# SCO1198 (Acyl-CoA dehydrogenase), Streptomyces coelicolor

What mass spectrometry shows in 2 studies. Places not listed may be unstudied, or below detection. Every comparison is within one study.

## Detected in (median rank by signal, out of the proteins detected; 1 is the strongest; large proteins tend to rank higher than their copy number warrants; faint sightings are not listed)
cultured cells	rank 930 of 2000 (2 studies, 800 to 1100)

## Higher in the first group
strain 2H1I vs wild type [Streptomyces coelicolor colonies grown on SFM agar]: 1.7x (n=3)
strain 9H1A vs wild type [Streptomyces coelicolor colonies grown on SFM agar]: 1.6x (n=3)

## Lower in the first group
strain 8H1B vs wild type [Streptomyces coelicolor colonies grown on SFM agar]: 1.5x (n=3)
strain 9H1B vs wild type [Streptomyces coelicolor colonies grown on SFM agar]: 1.5x (n=3)